Mus musculus Rps24 – Small ribosomal subunit protein eS24 (entries 1 to 253 of 507)

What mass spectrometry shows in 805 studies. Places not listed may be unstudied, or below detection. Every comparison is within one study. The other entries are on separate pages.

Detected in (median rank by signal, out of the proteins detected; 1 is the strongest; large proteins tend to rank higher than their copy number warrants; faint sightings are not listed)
- pluripotent stem cells: rank 95 of 7000 (1 study)
- hematopoietic progenitor cells: rank 94 of 6600 (1 study)
- mini-oocytes: rank 100 of 6000 (1 study)
- Hepa 1-6 cells: rank 100 of 6100 (2 studies, 88 to 120)
- calvarial osteoblasts: rank 150 of 4800 (1 study)
- small cell lung cancer cells: rank 170 of 5700 (1 study)
- Paneth cells (Mus musculus with Salmonella enterica): rank 170 of 4600 (1 study)
- γδT17 cells: rank 200 of 6100 (1 study)
- neuroblastoma tumor: rank 250 of 8200 (2 studies, 140 to 360)
- LSK hematopoietic stem and progenitor cells: rank 110 of 1500 (1 study)
- Paneth cells: rank 190 of 4600 (1 study)
- paw skin: rank 240 of 6900 (2 studies, 230 to 240)
- anterior presomitic mesoderm: rank 280 of 7500 (1 study)
- pancreatic cancer cells: rank 280 of 7100 (1 study)
- IMG microglial cells: rank 290 of 7700 (2 studies, 88 to 500)
- natural killer cells: rank 230 of 4600 (2 studies, 150 to 300)
- primary neurons: rank 320 of 9200 (1 study)
- somites: rank 290 of 7500 (1 study)
- activated T cells: rank 160 of 2300 (1 study)
- macrophages: rank 260 of 5500 (2 studies, 210 to 310)
- posterior presomitic mesoderm: rank 300 of 7400 (1 study)
- pancreatic cancer organoids: rank 260 of 5100 (1 study)
- CD8+ T cells: rank 290 of 6500 (15 studies, middle half 210 to 440)
- granulosa cells: rank 200 of 3200 (1 study)
- reticulocytes: rank 160 of 2000 (1 study)
- C2C12 cells: rank 290 of 6100 (2 studies, 170 to 400)
- pancreas: rank 190 of 2700 (5 studies, 78 to 470)
- embryonic stem cells: rank 260 of 4900 (26 studies, middle half 170 to 450)
- cultured microglia: rank 320 of 7000 (1 study)
- primary myoblasts: rank 270 of 5000 (2 studies, 56 to 480)
- oocytes and preimplantation embryos: rank 200 of 2600 (1 study)
- cytotoxic T cells: rank 320 of 6600 (5 studies, 220 to 450)
- retinal progenitor cells: rank 280 of 4700 (1 study)
- BMA3.1A7 cells: rank 300 of 5500 (1 study)
- dorsal root ganglion: rank 360 of 7900 (3 studies, 330 to 1500)
- spermatocytes: rank 350 of 7000 (1 study)
- Hoxb8-derived macrophages: rank 280 of 4300 (1 study)
- C2C12 myoblasts: rank 180 of 1700 (1 study)
- preCFU-E bone marrow progenitors: rank 290 of 4400 (1 study)
- head: rank 340 of 5800 (1 study)
- liver sinusoidal endothelial cells: rank 360 of 6500 (1 study)
- iKras PDAC cells: rank 320 of 5100 (1 study)
- J774A.1 cells: rank 350 of 5900 (1 study)
- forepaw: rank 280 of 3500 (1 study)
- BV-2 cells: rank 380 of 6000 (5 studies, 210 to 820)
- spinal cord macrophages: rank 450 of 8400 (1 study)
- bone marrow inflammatory monocytes: rank 420 of 6700 (1 study)
- preMegE bone marrow progenitors: rank 330 of 4200 (1 study)
- cortical projection neurons: rank 190 of 1400 (1 study)
- embryonic fibroblasts: rank 360 of 4800 (26 studies, middle half 240 to 580)
- small intestine: rank 320 of 3800 (2 studies, 250 to 390)
- tenocytes: rank 420 of 6200 (1 study)
- pre-B cells: rank 290 of 3000 (2 studies, 230 to 360)
- spermatogonia: rank 410 of 5900 (2 studies, 310 to 510)
- liver-recruited macrophages: rank 360 of 4600 (1 study)
- lung adenocarcinoma cells: rank 400 of 5500 (1 study)
- immortalized bone marrow-derived macrophages: rank 370 of 4400 (5 studies, 350 to 1300)
- peritoneal macrophages: rank 460 of 6800 (1 study)
- Hoxb8 progenitor cells: rank 390 of 4800 (1 study)
- gastruloids: rank 400 of 5000 (1 study)
- Y1 cells: rank 330 of 3400 (1 study)
- mammary tumor cells: rank 300 of 2800 (2 studies, 280 to 320)
- Neuro-2a cells: rank 420 of 5200 (4 studies, 180 to 1500)
- forebrain excitatory neurons: rank 400 of 4700 (1 study)
- CD4+ T cells: rank 470 of 6100 (9 studies, middle half 280 to 630)
- lens: rank 340 of 3100 (2 studies, 230 to 440)
- lineage-negative bone marrow cells: rank 380 of 4000 (1 study)
- 3T3-L1 adipocytes: rank 330 of 3000 (1 study)
- thymus: rank 540 of 7800 (3 studies, 450 to 1100)
- alveolar macrophages: rank 390 of 4000 (1 study)
- Pfa1 cells: rank 400 of 4100 (1 study)
- intestinal juice: rank 120 of 360 (1 study)
- CT26 cells: rank 290 of 2100 (1 study)
- T-cell blasts: rank 420 of 4100 (1 study)
- intestinal crypt (Paneth cell-enriched): rank 210 of 1000 (1 study)
- jejunum: rank 490 of 5400 (3 studies, 410 to 620)
- RAW264.7 cells: rank 410 of 3800 (6 studies, 240 to 520)
- lung tumor-derived cells: rank 280 of 1800 (1 study)
- back skin: rank 400 of 3600 (1 study)
- neural stem cells: rank 410 of 3600 (4 studies, 86 to 650)
- round spermatids: rank 540 of 6100 (2 studies, 400 to 680)
- spleen: rank 540 of 6100 (13 studies, middle half 380 to 900)
- NIH-3T3 cells: rank 440 of 4100 (10 studies, middle half 300 to 560)
- cardiac endothelial cells: rank 320 of 2100 (1 study)
- AML12 cells: rank 450 of 4100 (3 studies, 260 to 630)
- T cells: rank 510 of 5100 (4 studies, 310 to 760)
- colon (Mus musculus with Citrobacter rodentium): rank 490 of 4700 (1 study)
- LM3 cells: rank 550 of 5800 (1 study)
- CLU177 cells: rank 460 of 4100 (1 study)
- bone marrow stromal cells: rank 200 of 800 (1 study)
- MEF cells: rank 520 of 5100 (1 study)
- cardiac outflow tract: rank 580 of 6200 (1 study)
- spinal cord neural stem cells: rank 540 of 5400 (1 study)
- bone marrow-derived macrophages (Mus musculus with Mycobacterium avium): rank 350 of 2100 (1 study)
- muscle stem cells: rank 580 of 5900 (2 studies, 190 to 960)
- thoracic aorta: rank 700 of 7900 (1 study)
- prostate: rank 440 of 3100 (2 studies)
- stomach: rank 690 of 7700 (3 studies, 460 to 1700)
- Th2 cells: rank 680 of 7200 (2 studies, 570 to 790)
- neocortex: rank 580 of 5100 (1 study)
- tail tendon: rank 400 of 2300 (1 study)
- RIL-175 cells: rank 360 of 1900 (1 study)
- immortalized macrophages: rank 490 of 3400 (2 studies, 250 to 720)
- KP-1 cells: rank 500 of 3600 (1 study)
- submandibular gland: rank 520 of 3900 (1 study)
- GT1-7 cells: rank 510 of 3700 (1 study)
- skin: rank 430 of 2600 (4 studies, 240 to 730)
- frontal cortex: rank 630 of 5400 (2 studies, 350 to 900)
- blood progenitor cells: rank 780 of 8300 (1 study)
- bone marrow pro/pre-B cells: rank 560 of 4200 (1 study)
- blood basophils: rank 530 of 3700 (1 study)
- fetal liver HSPCs: rank 530 of 3800 (1 study)
- MPC3 cells: rank 440 of 2500 (1 study)
- bone marrow-derived dendritic cells: rank 470 of 2900 (2 studies, 330 to 610)
- kidney medullary cells: rank 570 of 4200 (1 study)
- splenic red pulp macrophages: rank 710 of 6400 (1 study)
- osteoclasts: rank 540 of 3400 (1 study)
- bEnd.3 cells: rank 680 of 5300 (2 studies, 400 to 960)
- pericytes: rank 660 of 5000 (1 study)
- gastric epithelial cells: rank 620 of 4400 (1 study)
- muscle satellite cells: rank 490 of 2700 (1 study)
- spinal cord stem cell cultures: rank 660 of 4900 (1 study)
- NSC-34 cells: rank 750 of 6300 (1 study)
- embryonic cerebral cortex: rank 740 of 6200 (2 studies, 250 to 1200)
- lymph node T cells: rank 790 of 7000 (1 study)
- intestinal epithelial cells: rank 810 of 7300 (1 study)
- Renca cells: rank 300 of 920 (1 study)
- E0771 cells: rank 760 of 6000 (1 study)
- blastocyst: rank 630 of 4200 (5 studies, 370 to 2200)
- fibroblasts: rank 780 of 6400 (2 studies, 450 to 1100)
- Ba/F3 cells: rank 690 of 4900 (3 studies, 280 to 2000)
- CGR8 cells: rank 760 of 6000 (1 study)
- leukemia stem cells: rank 770 of 6100 (2 studies, 220 to 1300)
- embryonic heart ventricle: rank 220 of 500 (1 study)
- Th17 cells: rank 680 of 4600 (2 studies, 190 to 1200)
- neural retina: rank 800 of 6200 (2 studies, 650 to 960)
- NCU10K cells: rank 630 of 3600 (1 study)
- glomerulus: rank 750 of 5100 (4 studies, 320 to 1300)
- bone marrow monocytes: rank 680 of 4100 (1 study)
- C2C12 myotubes: rank 650 of 3700 (4 studies, 180 to 1000)
- N9 microglia: rank 850 of 6300 (1 study)
- cornea: rank 320 of 880 (1 study)
- liver: rank 730 of 4500 (91 studies, middle half 560 to 970)
- cancer-associated fibroblasts: rank 810 of 5500 (1 study)
- epididymal white adipose tissue: rank 760 of 4800 (5 studies, 320 to 2600)
- reprogrammed hepatocytes: rank 680 of 3800 (1 study)
- MutuDC cells: rank 880 of 6400 (1 study)
- bone marrow: rank 870 of 6200 (3 studies, 570 to 920)
- hippocampal neurons: rank 940 of 7300 (2 studies, 390 to 1500)
- Purkinje cells: rank 570 of 2600 (1 study)
- bone marrow-derived dendritic cells (Mus musculus with Murine coronavirus): rank 560 of 2600 (1 study)
- neural progenitor cells: rank 540 of 2400 (3 studies, 430 to 570)
- MH22a cells: rank 890 of 6300 (1 study)
- activated splenocytes: rank 800 of 5000 (1 study)
- embryo head: rank 970 of 7400 (1 study)
- dentate gyrus granule cell layer: rank 690 of 3700 (1 study)
- activated B cells: rank 1000 of 7800 (2 studies, 450 to 1500)
- bone marrow-derived macrophages: rank 750 of 4300 (12 studies, middle half 430 to 1100)
- cornea (Mus musculus with Homo sapiens): rank 330 of 830 (1 study)
- small intestine epithelium: rank 750 of 4200 (2 studies, 640 to 860)
- colon: rank 660 of 3200 (11 studies, middle half 560 to 830)
- lung fibroblasts: rank 980 of 7100 (1 study)
- KPK cells: rank 700 of 3700 (1 study)
- Pfa1 embryonic fibroblasts: rank 510 of 1900 (1 study)
- sublingual gland: rank 730 of 3900 (1 study)
- intestinal organoids: rank 800 of 4600 (3 studies, 140 to 1200)
- B cells: rank 930 of 6000 (3 studies, 160 to 2900)
- retina: rank 810 of 4500 (11 studies, middle half 730 to 1100)
- pancreatic islets: rank 910 of 5700 (6 studies, 630 to 1800)
- spleen T cells: rank 700 of 3300 (1 study)
- cortical astrocytes: rank 750 of 3900 (2 studies, 440 to 1100)
- Hoxb8-derived neutrophils: rank 770 of 3900 (1 study)
- proximal colon: rank 950 of 5900 (1 study)
- brown adipose tissue: rank 770 of 3800 (12 studies, middle half 650 to 1200)
- gonadal white adipocytes: rank 1100 of 7600 (1 study)
- lymph node fibroblastic reticular cells: rank 660 of 2800 (1 study)
- colon crypt stem cells: rank 510 of 1600 (1 study)
- LLC cells: rank 940 of 5500 (1 study)
- distal colon: rank 990 of 6000 (1 study)
- mIMCD-3 cells: rank 920 of 5100 (2 studies, 440 to 1400)
- intestinal dendritic cells: rank 310 of 580 (1 study)
- cardiomyocytes: rank 960 of 5500 (3 studies, 430 to 2500)
- hematopoietic stem cells: rank 500 of 1500 (3 studies, 430 to 1400)
- hepatocytes: rank 820 of 3900 (5 studies, 240 to 1800)
- spleen B cells: rank 1000 of 5900 (2 studies, 790 to 1200)
- peritoneal exudate cells: rank 900 of 4700 (1 study)
- hippocampal CA pyramidal cell layer: rank 800 of 3800 (1 study)
- colon absorptive progenitor cells: rank 540 of 1600 (1 study)
- B16-F10 cells: rank 1100 of 7400 (1 study)
- colon epithelial cells: rank 910 of 4700 (5 studies, 560 to 1500)
- nucleus accumbens: rank 780 of 3400 (2 studies, 690 to 860)
- AML cells: rank 1000 of 5600 (1 study)
- intestine: rank 1000 of 6000 (4 studies, 700 to 1500)
- ML-1 cells: rank 1100 of 7000 (1 study)
- glomeruli: rank 1300 of 9700 (1 study)
- colon secretory progenitor cells: rank 450 of 1100 (1 study)
- microglia: rank 1000 of 5600 (10 studies, middle half 630 to 2000)
- kidney glomerulus: rank 1300 of 8800 (1 study)
- intestinal villus: rank 460 of 1000 (1 study)
- colonic mucus: rank 560 of 1500 (1 study)
- aortic root: rank 710 of 2400 (1 study)
- induced regulatory T cells: rank 890 of 3800 (1 study)
- lens fiber cells: rank 690 of 2300 (1 study)
- cecum: rank 940 of 4200 (1 study)
- colon epithelium (Mus musculus with Citrobacter rodentium): rank 1200 of 6300 (1 study)
- cortical neurons: rank 1000 of 4900 (9 studies, middle half 670 to 1400)
- Hoxb8-FL cells: rank 760 of 2600 (1 study)
- lung tumor: rank 1100 of 5000 (2 studies, 370 to 1700)
- cultured hippocampal neurons: rank 1000 of 4400 (1 study)
- embryo: rank 1100 of 5400 (2 studies, 670 to 1500)
- brain endothelial cells: rank 910 of 3700 (6 studies, 480 to 1500)
- periodontal ligament: rank 340 of 500 (1 study)
- pulmonary artery smooth muscle cells: rank 710 of 2200 (1 study)
- B16 cells: rank 1100 of 5600 (1 study)
- EpH4 cells: rank 650 of 1800 (1 study)
- heart endothelial cells: rank 440 of 820 (1 study)
- full-grown oocytes: rank 880 of 3200 (2 studies, 320 to 1400)
- bone marrow neutrophils: rank 990 of 4000 (3 studies, 550 to 1200)
- heart: rank 990 of 3900 (29 studies, middle half 820 to 1400)
- colon enterocytes: rank 610 of 1500 (1 study)
- blood myeloid cells: rank 1200 of 6000 (1 study)
- lung: rank 1100 of 5000 (21 studies, middle half 770 to 1500)
- RAW264.7 cells (Mus musculus with Streptococcus suis): rank 860 of 2800 (1 study)
- lung endothelial cells: rank 480 of 900 (1 study)
- cerebellum: rank 980 of 3600 (9 studies, middle half 360 to 1100)
- blood plasma: rank 810 of 2400 (1 study)
- kidney: rank 1100 of 4600 (24 studies, middle half 810 to 1400)
- cortical neurons (Mus musculus with West Nile virus): rank 1200 of 4800 (1 study)
- heart left ventricle: rank 1100 of 4200 (5 studies, 460 to 1300)
- intestinal crypts: rank 1000 of 3800 (2 studies, 820 to 1200)
- skeletal muscle endothelial cells: rank 480 of 810 (1 study)
- cortical cultures: rank 1100 of 4200 (1 study)
- oocytes: rank 900 of 2800 (6 studies, 280 to 1400)
- right atrium: rank 1300 of 5500 (2 studies, 930 to 1600)
- primary hepatocytes: rank 1200 of 4900 (2 studies, 410 to 2000)
- colon tuft cells: rank 490 of 830 (1 study)
- brainstem: rank 1200 of 5000 (2 studies, 470 to 1900)
- olfactory bulb: rank 1000 of 3600 (3 studies, 310 to 1300)
- left atrium: rank 1300 of 5300 (2 studies, 860 to 1700)
- cortical cultures (Mus musculus with Human alphaherpesvirus 1): rank 1200 of 4100 (1 study)
- motor cortex: rank 830 of 2100 (1 study)
- naive CD8+ T cells: rank 1300 of 4700 (2 studies, 470 to 2100)
- muscle: rank 1100 of 3500 (2 studies, 990 to 1200)
- alveolar type 2 cells: rank 1100 of 3700 (1 study)
- preosteoclasts: rank 1400 of 5600 (1 study)
- skeletal muscle: rank 1100 of 3300 (13 studies, middle half 780 to 1100)
- suprachiasmatic nucleus: rank 720 of 1500 (1 study)
- ileum: rank 750 of 1600 (3 studies, 630 to 1000)
- cortex: rank 1100 of 3400 (2 studies, 920 to 1300)
- large intestine: rank 1600 of 7300 (1 study)
- TtT/GF cells: rank 860 of 2000 (1 study)
- kidney (Mus musculus with Mouse kidney parvovirus): rank 880 of 2100 (1 study)
- splenic CD4+ T cells: rank 800 of 1700 (1 study)